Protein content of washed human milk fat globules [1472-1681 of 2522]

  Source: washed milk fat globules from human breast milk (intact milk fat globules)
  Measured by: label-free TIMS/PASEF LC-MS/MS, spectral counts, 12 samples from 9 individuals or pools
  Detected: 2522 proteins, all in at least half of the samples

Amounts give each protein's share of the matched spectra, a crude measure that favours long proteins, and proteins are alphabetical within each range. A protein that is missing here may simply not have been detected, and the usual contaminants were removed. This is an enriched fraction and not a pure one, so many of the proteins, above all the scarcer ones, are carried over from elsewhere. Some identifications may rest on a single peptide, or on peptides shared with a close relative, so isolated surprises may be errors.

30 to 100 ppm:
  ABCD1 – ATP-binding cassette sub-family D member 1 [P33897]  known location: peroxisome and mitochondrion
  ACAA2 – 3-ketoacyl-CoA thiolase, mitochondrial [P42765]  known location: mitochondrion
  ACTR10 – Actin-related protein 10 [Q9NZ32]  known location: cytoplasm and cytoskeleton
  AGT – Angiotensinogen [P01019]  known location: secreted
  AHSG – Alpha-2-HS-glycoprotein [P02765]  known location: secreted
  AK2 – Adenylate kinase 2, mitochondrial [P54819]  known location: mitochondrion
  ALDH3A2 – Aldehyde dehydrogenase family 3 member A2 [P51648]  known location: microsome membrane and endoplasmic reticulum
  AP2M1 – AP-2 complex subunit mu [Q96CW1]  known location: cell membrane and membrane
  AP3M1 – AP-3 complex subunit mu-1 [Q9Y2T2]  known location: Golgi and cytoplasmic vesicle membrane
  APOC1 – Apolipoprotein C-I [P02654]  known location: secreted
  APOC3 – Apolipoprotein C-III [P02656]  known location: secreted
  APPL1 – DCC-interacting protein 13-alpha [Q9UKG1]  known location: early endosome membrane and nucleus
  ARL3 – ADP-ribosylation factor-like protein 3 [P36405]  known location: Golgi and cytoplasm
  ARPC1A – Actin-related protein 2/3 complex subunit 1A [Q92747]  known location: cytoplasm and cytoskeleton
  ARPC5L – Actin-related protein 2/3 complex subunit 5-like protein [Q9BPX5]  known location: cytoplasm and cytoskeleton
  C9 – Complement component C9 [P02748]  known location: secreted and target cell membrane
  CASP7 – Caspase-7 [P55210]  known location: cytoplasm and cytosol
  CD276 – CD276 antigen [Q5ZPR3]  known location: membrane
  CD46 – Membrane cofactor protein [P15529]  known location: cytoplasmic vesicle and secretory vesicle
  CDC42SE1 – CDC42 small effector protein 1 [Q9NRR8]  known location: cytoplasm and cytoskeleton
  CERS2 – Ceramide synthase 2 [Q96G23]  known location: endoplasmic reticulum
  CERS4 – Ceramide synthase 4 [Q9HA82]  known location: endoplasmic reticulum
  CFB – Complement factor B [P00751]  known location: secreted and cell surface
  CHI3L1 – Chitinase-3-like protein 1 [P36222]  known location: secreted and extracellular space
  CISD2 – CDGSH iron-sulfur domain-containing protein 2 [Q8N5K1]  known location: endoplasmic reticulum and mitochondrion
  CKB – Creatine kinase B-type [P12277]  known location: cytoplasm and cytosol
  CLCC1 – Chloride channel CLIC-like protein 1 [Q96S66]  known location: endoplasmic reticulum
  CMBL – Carboxymethylenebutenolidase homolog [Q96DG6]  known location: cytoplasm and cytosol
  CNNM3 – Metal transporter CNNM3 [Q8NE01]  known location: cell membrane
  CORO1C – Coronin-1C [Q9ULV4]  known location: cell membrane and cell projection
  CSDE1 – Cold shock domain-containing protein E1 [O75534]  known location: cytoplasm and stress granule
  CSNK1G1 – Casein kinase I isoform gamma-1 [Q9HCP0]  known location: cytoplasm
  CSNK2A2 – Casein kinase II subunit alpha' [P19784]  known location: nucleus and cytoplasm
  CSNK2B – Casein kinase II subunit beta [P67870]  known location: nucleus
  CTH – Cystathionine gamma-lyase [P32929]  known location: cytoplasm
  CTSS – Cathepsin S [P25774]  known location: lysosome and secreted
  CXCL2 – C-X-C motif chemokine 2 [P19875]  known location: secreted
  CYB561 – Transmembrane ascorbate-dependent reductase CYB561 [P49447]  known location: cytoplasmic vesicle and secretory vesicle
  CYB561D2 – Transmembrane reductase CYB561D2 [O14569]  known location: endoplasmic reticulum and cytoplasmic vesicle membrane
  CYCS – Cytochrome c [P99999]  known location: mitochondrion
  CZIB – CXXC motif containing zinc binding protein [Q9NWV4]
  DECR1 – 2,4-dienoyl-CoA reductase [(3E)-enoyl-CoA-producing], mitochondrial [Q16698]  known location: mitochondrion
  DEGS1 – Sphingolipid delta(4)-desaturase DES1 [O15121]  known location: mitochondrion and endoplasmic reticulum
  DERL1 – Derlin-1 [Q9BUN8]  known location: endoplasmic reticulum
  DGAT1 – Diacylglycerol O-acyltransferase 1 [O75907]  known location: endoplasmic reticulum
  DLD – Dihydrolipoyl dehydrogenase, mitochondrial [P09622]  known location: mitochondrion and nucleus
  DYNLT3 – Dynein light chain Tctex-type 3 [P51808]  known location: nucleus and cytoplasm
  EIF4B – Eukaryotic translation initiation factor 4B [P23588]
  ELOVL5 – Very long chain fatty acid elongase 5 [Q9NYP7]  known location: endoplasmic reticulum and cell projection
  EMC3 – ER membrane protein complex subunit 3 [Q9P0I2]  known location: endoplasmic reticulum
  EMC7 – Endoplasmic reticulum membrane protein complex subunit 7 [Q9NPA0]  known location: endoplasmic reticulum
  ENO3 – Beta-enolase [P13929]  known location: cytoplasm
  EPHA7/EPHA6 – Ephrin type-A receptor 7 [Q15375]  known location: cell membrane
  ESYT2 – Extended synaptotagmin-2 [A0FGR8]  known location: cell membrane and endoplasmic reticulum
  F11R – Junctional adhesion molecule A [Q9Y624]  known location: cell junction and tight junction
  FAM177A1 – Protein FAM177A1 [Q8N128]
  FAU – Ubiquitin-like FUBI-ribosomal protein eS30 fusion protein [P62861]  known location: cytoplasm and nucleus
  FGGY – FGGY carbohydrate kinase domain-containing protein [Q96C11]
  FIBP – Acidic fibroblast growth factor intracellular-binding protein [O43427]  known location: nucleus and endomembrane system
  FNTA – Protein farnesyltransferase/geranylgeranyltransferase type-1 subunit alpha [P49354]
  FTL – Ferritin light chain [P02792]  known location: cytoplasmic vesicle and autophagosome
  GALK2 – N-acetylgalactosamine kinase [Q01415]
  GBF1 – Golgi-specific brefeldin A-resistance guanine nucleotide exchange factor 1 [Q92538]  known location: Golgi and endoplasmic reticulum
  GK – Glycerol kinase [P32189]  known location: mitochondrion and nucleus
  GK5 – Glycerol kinase 5 [Q6ZS86]  known location: cytoplasm
  GNA15 – Guanine nucleotide-binding protein subunit alpha-15 [P30679]
  GNE – Bifunctional UDP-N-acetylglucosamine 2-epimerase/N-acetylmannosamine kinase [Q9Y223]  known location: cytoplasm and cytosol
  GNG5 – Guanine nucleotide-binding protein G(I)/G(S)/G(O) subunit gamma-5 [P63218]  known location: cell membrane
  GOSR2 – Golgi SNAP receptor complex member 2 [O14653]  known location: Golgi and endoplasmic reticulum
  GPRC5B – G-protein coupled receptor family C group 5 member B [Q9NZH0]  known location: cell membrane and cytoplasmic vesicle membrane
  GPS1 – COP9 signalosome complex subunit 1 [Q13098]  known location: cytoplasm and nucleus
  GRK2/GRK3 – Beta-adrenergic receptor kinase 1 [P25098]  known location: cytoplasm and cell membrane
  H2BC14 – Histone H2B type 1-M [Q99879]  known location: nucleus and chromosome
  H3-3A – Histone H3.3 [P84243]  known location: nucleus and chromosome
  HDAC11 – Histone deacetylase 11 [Q96DB2]  known location: nucleus
  HLA-DPA1 – HLA class II histocompatibility antigen, DP alpha 1 chain [P20036]  known location: cell membrane and endoplasmic reticulum
  HNRNPA1 – Heterogeneous nuclear ribonucleoprotein A1 [P09651]  known location: nucleus and cytoplasm
  HNRNPH1/HNRNPF – Heterogeneous nuclear ribonucleoprotein H [P31943]  known location: nucleus and nucleoplasm
  HSPH1 – Heat shock protein 105 kDa [Q92598]  known location: cytoplasm
  HUWE1 – E3 ubiquitin-protein ligase HUWE1 [Q7Z6Z7]  known location: cytoplasm and nucleus
  IGHG2 – Immunoglobulin heavy constant gamma 2 [P01859]  known location: secreted and cell membrane
  IGKV3-20 – Immunoglobulin kappa variable 3-20 [P01619]  known location: secreted and cell membrane
  IGKV4-1 – Immunoglobulin kappa variable 4-1 [P06312]  known location: secreted and cell membrane
  IMPA1 – Inositol monophosphatase 1 [P29218]  known location: cytoplasm
  IMPACT – Protein IMPACT [Q9P2X3]  known location: cytoplasm
  IPO7 – Importin-7 [O95373]  known location: cytoplasm and nucleus
  ISG20 – Interferon-stimulated gene 20 kDa protein [Q96AZ6]  known location: nucleus and nucleolus
  IST1 – IST1 homolog [P53990]  known location: cytoplasmic vesicle and cytoplasm
  ITGA6 – Integrin alpha-6 [P23229]  known location: cell membrane
  ITGB1 – Integrin beta-1 [P05556]  known location: cell membrane and cell projection
  KDSR – 3-ketodihydrosphingosine reductase [Q06136]  known location: endoplasmic reticulum
  KIF13B – Kinesin-like protein KIF13B [Q9NQT8]  known location: cytoplasm and cytoskeleton
  KPNA6 – Importin subunit alpha-7 [O60684]
  KRAS – GTPase KRas [P01116]  known location: cell membrane and endomembrane system
  LAMP2 – Lysosome-associated membrane glycoprotein 2 [P13473]  known location: lysosome and endosome membrane
  LMF1 – Lipase maturation factor 1 [Q96S06]  known location: endoplasmic reticulum
  LMNA – Prelamin-A/C [P02545]  known location: nucleus and nucleoplasm
  LNPEP – Leucyl-cystinyl aminopeptidase [Q9UIQ6]  known location: cell membrane and secreted
  LPGAT1 – Acyl-CoA:lysophosphatidylglycerol acyltransferase 1 [Q92604]  known location: endoplasmic reticulum
  MAGED2 – Melanoma-associated antigen D2 [Q9UNF1]
  MAGT1 – Dolichyl-diphosphooligosaccharide--protein glycosyltransferase subunit MAGT1 [Q9H0U3]  known location: cell membrane and endoplasmic reticulum
  MAP2K2/MAP2K1 – Dual specificity mitogen-activated protein kinase kinase 2 [P36507]  known location: cytoplasm and membrane
  MAPRE2 – Microtubule-associated protein RP/EB family member 2 [Q15555]  known location: cytoplasm and cytoskeleton
  MBOAT7 – Membrane-bound acylglycerophosphatidylinositol O-acyltransferase MBOAT7 [Q96N66]  known location: endoplasmic reticulum
  MFSD6 – Major facilitator superfamily domain-containing protein 6 [Q6ZSS7]  known location: membrane
  MGST2 – Microsomal glutathione S-transferase 2 [Q99735]  known location: endoplasmic reticulum and microsome membrane
  MIA3 – Transport and Golgi organization protein 1 homolog [Q5JRA6]  known location: endoplasmic reticulum
  MINPP1 – Multiple inositol polyphosphate phosphatase 1 [Q9UNW1]  known location: endoplasmic reticulum and secreted
  MMGT1 – ER membrane protein complex subunit 5 [Q8N4V1]  known location: endoplasmic reticulum and Golgi
  MOB1A – MOB kinase activator 1A [Q9H8S9]
  MPZL1 – Myelin protein zero-like protein 1 [O95297]  known location: membrane
  NCALD – Neurocalcin-delta [P61601]
  NDUFA13 – NADH dehydrogenase [ubiquinone] 1 alpha subcomplex subunit 13 [Q9P0J0]  known location: mitochondrion and nucleus
  NDUFS1 – NADH-ubiquinone oxidoreductase 75 kDa subunit, mitochondrial [P28331]  known location: mitochondrion
  NECTIN4 – Nectin-4 [Q96NY8]  known location: cell membrane and cell junction
  NEK7 – Serine/threonine-protein kinase Nek7 [Q8TDX7]  known location: nucleus and cytoplasm
  NQO2 – Ribosyldihydronicotinamide dehydrogenase [quinone] [P16083]  known location: cytoplasm
  NT5C2 – Cytosolic purine 5'-nucleotidase [P49902]  known location: cytoplasm and cytosol
  NUDC – Nuclear migration protein nudC [Q9Y266]  known location: cytoplasm and cytoskeleton
  NUDT19 – Acyl-coenzyme A diphosphatase NUDT19 [A8MXV4]  known location: peroxisome
  OAT – Ornithine aminotransferase, mitochondrial [P04181]  known location: mitochondrion
  ORMDL3 – ORM1-like protein 3 [Q8N138]  known location: endoplasmic reticulum
  PAIP1 – Polyadenylate-binding protein-interacting protein 1 [Q9H074]  known location: cytoplasm
  PAK2 – Serine/threonine-protein kinase PAK 2 [Q13177]  known location: cytoplasm and nucleus
  PBXIP1 – Pre-B-cell leukemia transcription factor-interacting protein 1 [Q96AQ6]  known location: cytoplasm and cytoskeleton
  PCBD1 – Pterin-4-alpha-carbinolamine dehydratase [P61457]  known location: cytoplasm and nucleus
  PCCA – Propionyl-CoA carboxylase alpha chain, mitochondrial [P05165]  known location: mitochondrion
  PDIA5 – Protein disulfide-isomerase A5 [Q14554]  known location: endoplasmic reticulum
  PDXDC1 – Pyridoxal-dependent decarboxylase domain-containing protein 1 [Q6P996]
  PEX11B – Peroxisomal membrane protein 11B [O96011]  known location: peroxisome
  PIGS – GPI-anchor transamidase component PIGS [Q96S52]  known location: endoplasmic reticulum
  PIN4 – Peptidyl-prolyl cis-trans isomerase NIMA-interacting 4 [Q9Y237]  known location: nucleus and nucleolus
  PIP4K2B – Phosphatidylinositol 5-phosphate 4-kinase type-2 beta [P78356]  known location: endoplasmic reticulum and cell membrane
  PKN2 – Serine/threonine-protein kinase N2 [Q16513]  known location: cytoplasm and nucleus
  PLCB3 – 1-phosphatidylinositol 4,5-bisphosphate phosphodiesterase beta-3 [Q01970]  known location: cytoplasm and membrane
  PLOD1 – Procollagen-lysine,2-oxoglutarate 5-dioxygenase 1 [Q02809]  known location: rough endoplasmic reticulum membrane
  PNKD – Probable thioesterase PNKD [Q8N490]  known location: cell membrane and mitochondrion
  POFUT1 – GDP-fucose protein O-fucosyltransferase 1 [Q9H488]  known location: endoplasmic reticulum
  PON1 – Serum paraoxonase/arylesterase 1 [P27169]  known location: secreted and extracellular space
  PPA2 – Inorganic pyrophosphatase 2, mitochondrial [Q9H2U2]  known location: mitochondrion
  PPP1R2 – Protein phosphatase inhibitor 2 [P41236]
  PRKAB1 – 5'-AMP-activated protein kinase subunit beta-1 [Q9Y478]
  PROM1 – Prominin-1 [O43490]  known location: apical cell membrane and cell projection
  PRPS1 – Ribose-phosphate pyrophosphokinase 1 [P60891]
  PRRG1 – Transmembrane gamma-carboxyglutamic acid protein 1 [O14668]  known location: membrane
  PSMB10 – Proteasome subunit beta type-10 [P40306]  known location: cytoplasm and nucleus
  PSMB5 – Proteasome subunit beta type-5 [P28074]  known location: cytoplasm and nucleus
  PTBP3 – Polypyrimidine tract-binding protein 3 [O95758]
  PTGFRN – Prostaglandin F2 receptor negative regulator [Q9P2B2]  known location: endoplasmic reticulum and Golgi
  PTGR2 – Prostaglandin reductase 2 [Q8N8N7]  known location: cytoplasm
  PTPN11 – Tyrosine-protein phosphatase non-receptor type 11 [Q06124]  known location: cytoplasm and nucleus
  PTPRA – Receptor-type tyrosine-protein phosphatase alpha [P18433]  known location: cell membrane and cell junction
  PXN – Paxillin [P49023]  known location: cytoplasm and cytoskeleton
  PYCARD – Apoptosis-associated speck-like protein containing a CARD [Q9ULZ3]  known location: cytoplasm and inflammasome
  RAB12 – Ras-related protein Rab-12 [Q6IQ22]  known location: recycling endosome membrane and lysosome
  RAB4B – Ras-related protein Rab-4B [P61018]  known location: cell membrane and early endosome membrane
  RAP2A – Ras-related protein Rap-2a [P10114]  known location: midbody and cell projection
  REEP6 – Receptor expression-enhancing protein 6 [Q96HR9]  known location: endoplasmic reticulum and cytoplasmic vesicle
  REPS1 – RalBP1-associated Eps domain-containing protein 1 [Q96D71]  known location: membrane and clathrin-coated pit
  RNASE4 – Ribonuclease 4 [P34096]  known location: secreted
  RPL35A – Large ribosomal subunit protein eL33 [P18077]  known location: cytoplasm
  RUSF1 – RUS family member 1 [Q96GQ5]  known location: membrane
  S100A14 – Protein S100-A14 [Q9HCY8]  known location: cytoplasm
  SCAMP1 – Secretory carrier-associated membrane protein 1 [O15126]  known location: Golgi and recycling endosome membrane
  SDHA – Succinate dehydrogenase [ubiquinone] flavoprotein subunit, mitochondrial [P31040]  known location: mitochondrion
  SDSL – Serine dehydratase-like [Q96GA7]
  SEC61G – Protein transport protein Sec61 subunit gamma [P60059]  known location: endoplasmic reticulum
  SERPINA5 – Plasma serine protease inhibitor [P05154]  known location: secreted and extracellular space
  SERPINF2 – Alpha-2-antiplasmin [P08697]  known location: secreted
  SHISAL2B – Protein shisa-like-2B [A6NKW6]  known location: membrane
  SKP1 – S-phase kinase-associated protein 1 [P63208]
  SLC1A2 – Excitatory amino acid transporter 2 [P43004]  known location: cell membrane
  SLC25A11 – Mitochondrial 2-oxoglutarate/malate carrier protein [Q02978]  known location: mitochondrion
  SLC33A1 – Acetyl-coenzyme A transporter 1 [O00400]  known location: endoplasmic reticulum
  SLC39A7 – Zinc transporter SLC39A7 [Q92504]  known location: endoplasmic reticulum and Golgi
  SNX4 – Sorting nexin-4 [O95219]  known location: early endosome membrane
  SPART – Spartin [Q8N0X7]  known location: cytoplasm and midbody
  SPR – Sepiapterin reductase [P35270]  known location: cytoplasm
  STAT1 – Signal transducer and activator of transcription 1-alpha/beta [P42224]  known location: cytoplasm and nucleus
  STOML2 – Stomatin-like protein 2, mitochondrial [Q9UJZ1]  known location: cell membrane and mitochondrion
  STX18 – Syntaxin-18 [Q9P2W9]  known location: endoplasmic reticulum and Golgi
  SUCLG2 – Succinate--CoA ligase [GDP-forming] subunit beta, mitochondrial [Q96I99]  known location: mitochondrion
  TAP2 – Antigen peptide transporter 2 [Q03519]  known location: endoplasmic reticulum
  TAPBP – Tapasin [O15533]  known location: endoplasmic reticulum
  TBC1D8B – TBC1 domain family member 8B [Q0IIM8]  known location: cytoplasm and cytosol
  TFPI – Tissue factor pathway inhibitor [P10646]  known location: secreted and microsome membrane
  TGM2 – Protein-glutamine gamma-glutamyltransferase 2 [P21980]  known location: cytoplasm and cytosol
  TIA1 – Cytotoxic granule associated RNA binding protein TIA1 [P31483]  known location: nucleus and cytoplasm
  TIAL1 – Nucleolysin TIAR [Q01085]  known location: nucleus and cytoplasm
  TMED4 – Transmembrane emp24 domain-containing protein 4 [Q7Z7H5]  known location: endoplasmic reticulum
  TMEM134 – Transmembrane protein 134 [Q9H6X4]  known location: membrane and cytoplasm
  TMEM165 – Putative divalent cation/proton antiporter TMEM165 [Q9HC07]  known location: Golgi
  TMEM167A – Protein kish-A [Q8TBQ9]  known location: Golgi
  TMEM33 – Transmembrane protein 33 [P57088]  known location: endoplasmic reticulum and melanosome
  TNFSF13 – Tumor necrosis factor ligand superfamily member 13 [O75888]  known location: secreted
  TOM1L1 – TOM1-like protein 1 [O75674]  known location: Golgi and endosome membrane
  TPP2 – Tripeptidyl-peptidase 2 [P29144]  known location: cytoplasm and nucleus
  TSPAN14 – Tetraspanin-14 [Q8NG11]  known location: cell membrane
  TTC39C – Tetratricopeptide repeat protein 39C [Q8N584]
  TTC9C – Tetratricopeptide repeat protein 9C [Q8N5M4]
  TUBB4A – Tubulin beta-4A chain [P04350]  known location: cytoplasm and cytoskeleton
  UBA7 – Ubiquitin-like modifier-activating enzyme 7 [P41226]  known location: cytoplasm and nucleus
  UBE2D3 – Ubiquitin-conjugating enzyme E2 D3 [P61077]  known location: cell membrane and endosome membrane
  UBE2L6 – Ubiquitin/ISG15-conjugating enzyme E2 L6 [O14933]
  UCHL5 – Ubiquitin carboxyl-terminal hydrolase isozyme L5 [Q9Y5K5]  known location: cytoplasm and nucleus
  UNC93B1 – Protein unc-93 homolog B1 [Q9H1C4]  known location: endoplasmic reticulum and endosome
  UROD – Uroporphyrinogen decarboxylase [P06132]  known location: cytoplasm and cytosol
  VPS28 – Vacuolar protein sorting-associated protein 28 homolog [Q9UK41]  known location: cell membrane and late endosome membrane
  VPS4A – Vacuolar protein sorting-associated protein 4A [Q9UN37]  known location: late endosome membrane and midbody
  VWA5A – von Willebrand factor A domain-containing protein 5A [O00534]